**UBA3, NEDD8-activating enzyme E1 catalytic subunit in Gallus gallus**

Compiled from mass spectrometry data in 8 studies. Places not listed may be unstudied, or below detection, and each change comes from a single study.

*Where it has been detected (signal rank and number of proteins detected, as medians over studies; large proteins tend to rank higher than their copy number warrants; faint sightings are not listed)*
- DT40 cells — #1300 of 5100 (2 studies, 690 to 2000)
- midbrain — #1500 of 5800 (1 study)
- chondrogenic micromass culture — #1600 of 5900 (1 study)
- breast muscle — #850 of 1300 (1 study)
- brain — #1900 of 6300 (1 study)
- bursa of Fabricius (Gallus gallus with Reticuloendotheliosis virus) — #2100 of 5600 (1 study)
- liver — #2300 of 5300 (1 study)

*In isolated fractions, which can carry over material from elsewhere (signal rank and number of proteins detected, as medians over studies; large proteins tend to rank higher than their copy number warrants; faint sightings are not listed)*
- DT40 cells, chromatin — #1400 of 5700 (1 study)